**Polar metabolites in untreated Gastrolobium bilobum leaves (HILIC LC-MS, positive mode)**

Gastrolobium bilobum is a western Australian legume that makes fluoroacetate, a highly toxic compound that blocks the citric acid cycle once converted to fluorocitrate. Leaves were taken from plants grown without added fluoride or labelled precursors. These plants serve as the baseline for a study that traced how the plant might synthesise fluoroacetate. Leaf extracts were split into aqueous and lipid-rich phases, and the polar aqueous phase was analysed.

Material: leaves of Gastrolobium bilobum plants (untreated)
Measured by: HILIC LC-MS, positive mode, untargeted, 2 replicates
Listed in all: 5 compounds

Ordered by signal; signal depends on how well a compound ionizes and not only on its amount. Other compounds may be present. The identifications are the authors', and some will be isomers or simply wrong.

| rank | compound |
| --- | --- |
| 1 | Azelaic acid |
| 2 | Adenosine |
| 3 | Glutamic acid |
| 4 | N-Acetylarginine |
| 5 | Inosine |

The named compounds span a plant dicarboxylic acid linked to defence signalling (azelaic acid), nucleosides (adenosine, inosine) and amino acids and their derivatives (glutamic acid, N-acetylarginine). In untargeted positive-mode data, signal strength depends heavily on how well each compound ionises, so the ordering is not a reliable guide to relative amounts.